## Bos taurus Syntaxin-3 (STX3) [A0A3Q1LYB4]

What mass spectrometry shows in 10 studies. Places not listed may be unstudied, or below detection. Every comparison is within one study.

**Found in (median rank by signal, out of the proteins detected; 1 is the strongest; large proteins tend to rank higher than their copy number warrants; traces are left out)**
* milk somatic cells [rank 240 of 1500 (1 study)]
* sour cream (microbial community with Bos taurus) [rank 240 of 400 (1 study)]
* blastocyst [rank 1100 of 2000 (1 study)]
* embryo [rank 1100 of 1700 (1 study)]
* testis [rank 2500 of 4400 (1 study)]
* kidney [rank 2900 of 5200 (1 study)]

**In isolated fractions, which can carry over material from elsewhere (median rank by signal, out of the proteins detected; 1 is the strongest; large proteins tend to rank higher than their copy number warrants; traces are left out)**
* rod outer segments, membranes [rank 40 of 2900 (1 study)]
* milk, extracellular vesicles [rank 56 of 500 (1 study)]
* seminal plasma, extracellular vesicles [rank 140 of 1800 (1 study)]
* uterine fluid, extracellular vesicles [rank 420 of 2100 (1 study)]